## PTS – 6-pyruvoyl tetrahydrobiopterin synthase, Homo sapiens [Q03393]

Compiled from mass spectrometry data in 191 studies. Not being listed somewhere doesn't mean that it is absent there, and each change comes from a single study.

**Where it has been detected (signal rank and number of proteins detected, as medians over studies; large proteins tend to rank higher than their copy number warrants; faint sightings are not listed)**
  iPSC-derived midbrain dopaminergic neurons: #1900 of 6800 (2 studies, 1600 to 2200)
  germinal vesicle oocytes: #1900 of 6000 (1 study)
  neurons: #1800 of 5800 (1 study)
  2-cell embryo: #2000 of 6100 (1 study)
  NCI-H292 cells: #2100 of 6000 (1 study)
  iPSC-derived cortical neurons: #2000 of 4600 (1 study)
  double-positive cells: #2200 of 5800 (1 study)
  granulosa cells: #2400 of 5700 (1 study)
  iPSC-derived neurons: #2800 of 7500 (2 studies, 2700 to 2900)
  Panc-1 cells: #2800 of 7000 (2 studies, 1200 to 4400)
  A2780 cells: #3000 of 7600 (2 studies, 1700 to 4400)
  SW480 cells: #3100 of 7700 (4 studies, 2700 to 4000)
  LS1034 cells: #3200 of 7900 (1 study)
  SUM159PT cells: #2800 of 5500 (1 study)
  cholangiocytes: #3300 of 7500 (1 study)
  HFFF-TERT fibroblasts (Homo sapiens with human cytomegalovirus): #2900 of 5800 (1 study)
  cancer cell lines: #3200 of 7300 (1 study)
  CaOV3 cells: #2800 of 5000 (1 study)
  hepatocyte-like cells: #2200 of 3300 (1 study)
  NCI-H1568 cells: #3300 of 7200 (1 study)
  Caco-2 cells: #3300 of 7100 (2 studies, 1900 to 4800)
  K029A cells: #3200 of 6300 (1 study)
  iPSC-derived dopaminergic neurons: #3800 of 8800 (1 study)
  colon organoids: #3400 of 6800 (1 study)
  trophoblast stem cells: #3000 of 5200 (2 studies, 2900 to 3000)
  foreskin fibroblasts: #3900 of 8800 (1 study)
  bone marrow mesenchymal stromal cells: #3200 of 5800 (1 study)
  U2OS cells: #3600 of 7600 (5 studies, 2800 to 5900)
  VCaP cells: #3300 of 6300 (2 studies, 2200 to 4400)
  hepatocytes: #2800 of 4500 (1 study)
  BE(2)-C cells: #3600 of 7400 (1 study)
  AGS cells: #3100 of 5300 (3 studies, 2400 to 4200)
  placenta barrier model: #3600 of 7000 (1 study)
  OVSAHO cells: #3000 of 5000 (1 study)
  HEK293 Flp-In cells: #4000 of 8400 (1 study)
  glioblastoma cells: #3700 of 7200 (1 study)
  A1847 cells: #2900 of 4400 (1 study)
  liver: #3500 of 6100 (3 studies, 2900 to 3900)
  SK-N-BE(2)-C cells: #3100 of 4700 (1 study)
  LNCaP cells: #3600 of 6400 (2 studies, 3000 to 4100)
  aortic smooth muscle cells: #3200 of 5300 (1 study)
  PC-3 cells: #3700 of 6900 (3 studies, 3600 to 4500)
  Flp-In 293 cells: #3900 of 7700 (1 study)
  A549-hACE2 cells (Homo sapiens with Severe acute respiratory syndrome coronavirus 2): #3700 of 6700 (1 study)
  HFFF-TERT fibroblasts (Homo sapiens with Human betaherpesvirus 5): #4000 of 7800 (1 study)
  neural progenitor cells: #3700 of 6500 (2 studies, 2700 to 4700)
  prostate cancer organoids: #3800 of 7100 (1 study)
  stem cell-derived islets: #3100 of 4700 (1 study)
  dermal fibroblasts: #3600 of 5800 (3 studies, 2200 to 5800)
  HAP1 cells: #4000 of 7200 (5 studies, 3500 to 5400)
  QBI-293 cells: #4000 of 7000 (1 study)
  A549-hACE2 cells: #3900 of 6700 (1 study)
  fibroblasts (Homo sapiens with human cytomegalovirus): #3900 of 6600 (1 study)
  OVCAR-8 cells: #3800 of 6300 (2 studies, 3500 to 4100)
  MCF7 and T47D cells: #4200 of 7400 (1 study)
  KURAMOCHI cells: #3500 of 5100 (1 study)
  GAMG cells: #4100 of 7000 (2 studies, 3300 to 4900)
  HT-29 cells: #4400 of 8300 (4 studies, 4200 to 5800)
  urothelial cells: #4300 of 7500 (1 study)
  urothelial cells (Homo sapiens with BK polyomavirus): #4300 of 7500 (1 study)
  skin organoid epidermis: #4100 of 7100 (1 study)
  A375 cells: #4100 of 6800 (3 studies, 3900 to 5700)
  HEK293 cells: #4200 of 7200 (10 studies, middle half 3600 to 5000)
  embryonic stem cells: #4500 of 8100 (2 studies, 4000 to 4900)
  ovarian tumor: #4700 of 8900 (1 study)
  COR-L24 cells: #4600 of 8500 (1 study)
  A375R cells: #3800 of 5600 (1 study)
  cerebral organoids: #4400 of 7500 (3 studies, 3200 to 5300)
  22Rv1 cells: #4200 of 6700 (3 studies, 2000 to 4600)
  retinal pigment epithelium: #4300 of 7100 (1 study)
  MDA-MB-468 cells: #5400 of 11000 (1 study)
  MRC-5 cells (Homo sapiens with Simian adenovirus Y25 with Severe acute respiratory syndrome coronavirus 2): #4000 of 5900 (1 study)
  HepG2 cells: #4400 of 7200 (2 studies, 2200 to 6600)
  SH-SY5Y cells: #4900 of 8900 (6 studies, 2900 to 6300)
  prostate cancer cells: #5100 of 9600 (1 study)
  SK-N-BE(2) cells: #4100 of 6000 (1 study)
  trophectoderm-like cells: #4900 of 8600 (1 study)
  HCT116 cells: #4600 of 7600 (8 studies, middle half 3800 to 5200)
  Ewing sarcoma cells: #4500 of 7300 (1 study)
  bone marrow mesenchymal stem cells: #4400 of 7100 (1 study)
  MelJuSo cells: #4300 of 6700 (1 study)
  synovial fibroblasts: #4100 of 6000 (1 study)
  MRC-5 cells: #4100 of 5900 (1 study)
  A549 cells: #4800 of 8000 (5 studies, 4300 to 6600)
  Huh7 cells: #5100 of 9000 (4 studies, 3100 to 6500)
  SaOS-2 cells: #4500 of 7000 (1 study)
  kidney cortex: #4300 of 6200 (1 study)
  MCF10A cells: #5000 of 8400 (2 studies, 4800 to 5200)
  MFM223 and MDA-MB-231 cells: #4600 of 6900 (1 study)
  mesangial cells: #4600 of 6800 (1 study)
  H1299 cells: #4800 of 7500 (2 studies, 4600 to 5100)
  induced neurons: #4900 of 7600 (3 studies, 2400 to 5400)
  osteosarcoma cells: #4700 of 7100 (1 study)
  SW1990 cells: #4700 of 7000 (1 study)
  osteoblasts: #4800 of 7100 (1 study)
  LPS141 cells: #5200 of 8200 (1 study)
  NCI-H1975 cells: #5100 of 7900 (1 study)
  SK-MEL-147 cells: #5200 of 8000 (1 study)
  MDA-MB-231 cells: #5600 of 9400 (3 studies, 4600 to 5800)
  NCI-H2030 cells: #5200 of 7900 (1 study)
  articular chondrocytes: #5000 of 7200 (1 study)
  SW620 cells: #5000 of 7300 (2 studies, 4700 to 5400)
  LM2 cells: #5100 of 7400 (1 study)
  mesenchymal stem cells: #5100 of 7500 (1 study)
  renal proximal tubular epithelial cells (Homo sapiens with BK polyomavirus): #5200 of 7500 (1 study)
  HEK293T cells: #5100 of 7400 (7 studies, 2100 to 6700)
  renal proximal tubular epithelial cells: #5200 of 7500 (1 study)
  embryoid bodies: #5900 of 9500 (1 study)
  induced pluripotent stem cells: #6200 of 9600 (2 studies, 5800 to 6600)
  T-REx-293 cells: #6000 of 8900 (1 study)
  colorectal tumor: #6500 of 10000 (1 study)
  kidney tubular epithelial cells: #6200 of 9200 (1 study)
  LS180 cells: #6900 of 11000 (1 study)
  1321N1 cells: #7000 of 11000 (1 study)

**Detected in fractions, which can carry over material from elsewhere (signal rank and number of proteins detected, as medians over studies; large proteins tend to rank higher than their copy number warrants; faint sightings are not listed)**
  LS1034 cells, culture medium: #730 of 5700 (1 study)
  SW480 cells, culture medium: #1000 of 5100 (1 study)

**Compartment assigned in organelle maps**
  cytosol: U2OS cells, HEK293 cells, iNeurons

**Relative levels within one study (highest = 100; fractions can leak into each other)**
  bone cancer cell lines 100, prostate cancer cell lines 58, thyroid cancer cells 54, large intestine cancer cell lines 50, down to biliary tract cancer cell lines 24
  HCC1187 cells 100, HCC1937 cells 95, SK-BR-3 cells 80, HCC1954 cells 67, down to LCC2 cells 46
  HCC1143 cells 100, BT-20 cells 82, T47D cells 62, MDA-MB-157 cells 59, down to MCF7 cells 39
  MDA-MB-468 cells 100, HCC2157 cells 95, HCC1937 cells 88, MDA-MB-231 cells 79, down to MDA-MB-453 cells 42
  embryoid bodies 100, foreskin fibroblasts 46, embryonic stem cells 26
  A3 cells 100, P12-ICHIKAWA cells 58, HPB-ALL cells 55, MOLT-4 cells 54, down to Kasumi-10 cells 8
  SNU-182 cells 100, PLC/PRF/5 cells 88, Huh7 cells 86, HuH-6 cells 66, down to PH5CH hepatocytes 11
  SNU-182 cells 100, PLC/PRF/5 cells 88, Huh7 cells 86, Huh-6 cells 66, down to PH5CH cells 11
  NCI-H1437 cells culture medium 100, NCI-H23 cells culture medium 14

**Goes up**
  human 22Rv1 prostate cancer cells vs human RWPE-1 benign prostate epithelial cells | 22Rv1 prostate cancer cells vs benign RWPE-1 cells, both in MEM | 1.7× (n=3)
  migrasomes purified from human 786-O renal carcinoma cells | ITM2B knockdown vs control | 1.6× (n=3)
  human cerebral organoids derived from stem cells | day 120 vs day 0 of differentiation | 1.7× (n=4)
  embryoid bodies differentiated from human HS980 embryonic stem cells vs human HS980 embryonic stem cells | embryoid body differentiation vs undifferentiated stem cells | 3.8× (n=3)
  human HCC827 lung adenocarcinoma cells | gefitinib-resistant HCC827/GR vs parental HCC827 | 5.1× (n=3)
  human HCT116 colorectal cancer cells | BRG1 knockout after 8 months vs early time point | 1.4× (n=2)
  human HEK293T cells | chronic heat stress 39 °C for 4 days vs 37 °C, Hsp90α knockout | 1.8× (n=3)
  human HEK293T cells | MG132 vs DMSO in cysteine-free medium | 1.8× (n=4)
  human HEK293T cells | MLN4924 vs DMSO in cysteine-free medium | 1.6× (n=4)
  immature hepatocytes (day 16 of differentiation) derived from human embryonic stem cells | HNF4A DNA-binding domain deletion vs wild type, at day 16 | 2.2× (n=4)
  human HT-1080 fibrosarcoma cells | elesclomol with CuCl2 vs vehicle (DMSO) | 1.4× (n=3)
  proliferative early-passage human IMR90 lung fibroblasts | Inflachromene (5 days) vs untreated | 2.1× (n=3)
  human hiPSC-derived Ngn2-induced neurons vs human hiPSCs | Ngn2-induced neurons (18 days) vs hiPSCs | 4.9× (n=2)
  H9 human embryonic stem cells differentiating into induced neurons by NGN2 induction | day 1 vs day 0 of neuronal differentiation | 1.6× (n=2)
  H9 human embryonic stem cells differentiating into induced neurons by NGN2 induction | day 2 vs day 0 of neuronal differentiation | 1.9× (n=2)
  H9 human embryonic stem cells differentiating into induced neurons by NGN2 induction | day 4 vs day 0 of neuronal differentiation | 1.9× (n=2)
  H9 human embryonic stem cells differentiating into induced neurons by NGN2 induction | day 6 vs day 0 of neuronal differentiation | 1.7× (n=2); this study has 3 more such comparisons
  human iPSC-derived cells carrying doxycycline-inducible NGN2, cultured feeder-free | day 7 of neuronal induction vs undifferentiated iPSCs | 3.5× (n=3)
  human iPSC-derived cells carrying doxycycline-inducible NGN2, cultured feeder-free | day 14 of neuronal induction vs undifferentiated iPSCs | 3.5× (n=3)
  human induced pluripotent stem cells differentiated into keratinocytes in culture | day 17 of differentiation vs day 0 | 3.5× (n=5)
  human NGN3-inducible iPSC-derived neurons (NGN3m line) differentiated in culture | day 1 vs day 0 of doxycycline-induced NGN3 differentiation | 1.5× (n=3)
  human NGN3-inducible iPSC-derived neurons (NGN3m line) differentiated in culture | day 3 vs day 0 of doxycycline-induced NGN3 differentiation | 1.7× (n=3)
  human K029A melanoma cells | chronic BRAF-inhibitor resistant vs parental, both DMSO-treated | 4.2× (n=3)
  human K562 chronic myeloid leukemia cells and their imatinib-resistant derivative ImR | imatinib-resistant ImR vs parental K562, both drug-free | 1.7× (n=4)
  human LNCaP prostate cancer cells vs human RWPE-1 benign prostate epithelial cells | LNCaP prostate cancer cells vs benign RWPE-1 cells, both in MEM | 3.2× (n=3)
  early-stage non-small cell lung cancer tumours | large cell neuroendocrine carcinoma vs adenocarcinoma | 1.8× (n=10)
  human OCI-Ly18 diffuse large B cell lymphoma cells | DOT1L inhibitor plus EZH2 inhibitor vs DMSO | 1.9× (n=4)
  human PaTu-8902 pancreatic cancer cells | 5 uM brequinar (7 days) vs DMSO | 2.1× (n=3)
  human PC3 prostate cancer cells vs human RWPE-1 benign prostate epithelial cells | PC3 prostate cancer cells vs benign RWPE-1 cells, both in MEM | 2.5× (n=3)
  human PSN1 pancreatic cancer cells | JNJ-64619178 plus indisulam (96 h) vs DMSO | 1.9× (n=8)
  in vitro differentiated human SGBS adipocytes | 10 µM TBBPA vs DMSO (8 days) | 2.1× (n=4)
  human SH-SY5Y neuroblastoma cells | differentiated vs undifferentiated, wild type | 1.9× (n=3)
  human SH-SY5Y neuroblastoma cells | FT671 vs DMSO, undifferentiated | 2.1× (n=3)
  human SW1222 colorectal cancer cells | acidic pH 6.4 vs pH 7.4, both in hypoxia | 2.1× (n=3)
  human SW620 colorectal adenocarcinoma cells vs human SW480 colorectal adenocarcinoma cells | SW620 vs SW480 cells | 1.6× (n=3)
  human U251 glioblastoma cells | 10 µM L41 (72 h) vs untreated | 1.8× (n=3)
  human U251 glioblastoma cells under continuous temozolomide treatment | temozolomide for 6 days vs untreated | 2× (n=5)
  human U251 glioblastoma cells under continuous temozolomide treatment | temozolomide for 10 days vs untreated | 1.7× (n=5)
  human U-2 OS osteosarcoma cells | 32 °C vs 37 °C in non-silencing control cells | 1.6× (n=4)

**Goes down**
  human A1847 ovarian cancer cells | dBET6-resistant vs parental | 2.2× (n=4)
  human A1847 ovarian cancer cells | thalidomide-degrader-resistant vs parental | 1.8× (n=4)
  cultured human cells | covalent PIN1 inhibitor CL71 vs DMSO | 1.4× (n=2)
  human HEK293T cells | chronic heat stress 39 °C for 1 day vs 37 °C, wild type | 1.6× (n=3)
  human HMC3 microglial cells | Torin2 (24 h) vs DMSO | 5.3× (n=3)
  human induced pluripotent stem cells differentiated into keratinocytes in culture | passage 0 vs day 17 of differentiation | 1.8× (n=5)
  human NGN3-inducible iPSC-derived neurons (NGN3m line) differentiated in culture | day 5 vs day 3 of doxycycline-induced NGN3 differentiation | 2× (n=3)
  human iPSC-derived (KOLF2.1J) neurons differentiated for 21 days | HSV-1 (MOI 1, 5 days) vs mock infection | 1.5× (n=3)
  human Ff-I01 iPSCs differentiated into hepatocyte-like cells in 2D culture | day 4 of differentiation vs day 0 iPSCs | 2.1× (n=2)
  human Ff-I01 iPSCs differentiated into hepatocyte-like cells in 2D culture | day 7 of differentiation vs day 0 iPSCs | 2× (n=3)
  human Ff-I01 iPSCs differentiated into hepatocyte-like cells in 2D culture | day 11 of differentiation vs day 0 iPSCs | 1.6× (n=3)
  human Ff-I01 iPSCs differentiated into hepatocyte-like cells in 2D culture | day 13 of differentiation vs day 0 iPSCs | 1.7× (n=3)
  human MCF-7 breast cancer cells FACS-sorted from 3D spheroids | co-culture with neural progenitor cells vs spheroids alone | 1.5× (n=4)
  human MDA-MB-231 breast cancer cells | palbociclib (7 days) vs DMSO, in serum-containing medium | 1.5× (n=2)
  human MDA-MB-231 breast cancer cells | WEHI-092 (10 µM, 24 h) vs DMSO | 1.6× (n=5)
  human MDA-MB-231 breast cancer cells | WEHI-092 (24 h) vs DMSO | 1.6× (n=5)
  human POE Ewing sarcoma cells with doxycycline-inducible EWSR1-FLI1 shRNA | doxycycline-induced EWSR1-FLI1 knockdown vs untreated | 1.6× (n=3)
  human ReNcell neural stem cells differentiated into neurons | day 3 vs day 0 of neuronal induction, 2D culture | 1.7× (n=2)
  human ReNcell neural stem cells differentiated into neurons | day 8 vs day 0 of neuronal induction, 2D culture | 1.6× (n=2)
  human ReNcell neural stem cells differentiated into neurons | day 18 vs day 0 of neuronal induction, 2D culture | 1.5× (n=2)
  human ReNcell neural stem cells differentiated into neurons | day 3 vs day 0 of neuronal induction, 3D culture | 1.5× (n=2); this study has 2 more such comparisons
  human induced pluripotent stem cell-derived retinal pigment epithelium monolayers | 48 h after enzymatic dissociation vs undissociated monolayer | 1.4× (n=3)
  human SK-MEL-2 melanoma cells | CDS2 knockout vs control sgRNA | 2.2× (n=4)
  human U-2 OS osteosarcoma cells | CPSF6 knockdown vs non-silencing control, both at 32 °C | quantified only in control 32 °C (n=4)
  human UM-Chor1 chordoma cells expressing Cas9 | TBXT-inhibiting DARPin D4 vs control DARPin E3_5, both with non-targeting sgRNA | 2× (n=3)

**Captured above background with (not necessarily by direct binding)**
  co-immunoprecipitates from transfected human cells | IL-23alpha co-IP vs empty vector, both UV-irradiated | 2.4× (n=3)
  Sid-bait resin pull-downs from human cultured cells | Sid bait pull-down vs resin without bait, untreated cells | 12× (n=3)
  Sid-bait resin pull-downs from human cultured cells | Sid bait pull-down vs resin without bait, monensin-treated cells | 8.9× (n=3)

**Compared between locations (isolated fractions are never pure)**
  Homo sapiens | foreskin fibroblasts vs HS980 embryonic stem cells | 1.7× higher (n=3)
  Homo sapiens HEK293F cells | nuclear fraction vs cytoplasmic fraction | quantified only in cytoplasm input (n=4)
  Homo sapiens | KURAMOCHI vs CAOV3 cells | 1.7× lower (n=6)
  Homo sapiens | hSYN1::dTomato+ neurons vs SOX2::EGFP+ progenitors at day 40 | 1.6× higher (n=3)
  Homo sapiens | PC3 vs 22RV1 cells, both vehicle controls in full medium | 2.8× lower (n=2)
  Homo sapiens | fibroblast-like synoviocytes vs mesenchymal stromal cells | 1.8× lower (n=5)

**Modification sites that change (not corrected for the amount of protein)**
  S19 phosphorylation (Q03393): human pancreatic tissue | pancreatic tumor vs non-tumor tissue | 3.5× higher (n=15)
  S19 phosphorylation (Q03393): human retinal pigment epithelial cells | okadaic acid vs untreated | 1.4× lower (n=3)